**Plasma acylcarnitines of mice carrying WM47 human melanoma xenografts on a control diet**

Mice carrying tumours from WM47, a BRAF-mutant human melanoma cell line, were fed a standard control diet. Their heparin plasma was analysed with a targeted acylcarnitine assay. Acylcarnitines are the carnitine esters through which fatty acids and other acyl groups enter mitochondria.

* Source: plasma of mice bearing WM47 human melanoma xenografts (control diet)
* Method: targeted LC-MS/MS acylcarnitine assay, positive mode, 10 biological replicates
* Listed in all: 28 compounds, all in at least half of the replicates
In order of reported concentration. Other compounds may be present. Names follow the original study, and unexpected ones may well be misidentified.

1. CAR 2:0
2. Carnitine
3. CAR 18:1
4. CAR 3:0
5. CAR 4:0
6. CAR 16:0
7. CAR 4:0;OH
8. Isobutyrylcarnitine
9. CAR 18:0
10. Isovalerylcarnitine
11. CAR 14:0
12. CAR 18:2
13. CAR 20:4
14. CAR DC5:0
15. CAR DC3:0
16. CAR DC5:0;3Me
17. CAR 6:0
18. CAR 4:0;DC
19. CAR 12:0
20. CAR 6:0;OH
21. CAR 18:0;OH
22. CAR 10:0
23. CAR 8:0
24. CAR 16:0;OH
25. CAR 5:1
26. CAR 5:0
27. CAR 16:1;OH
28. CAR 12:0;OH

Acetylcarnitine (CAR 2:0) and free carnitine are nearly equal and dominate the list. Oleoyl-, propionyl- and butyrylcarnitine are the next most abundant species.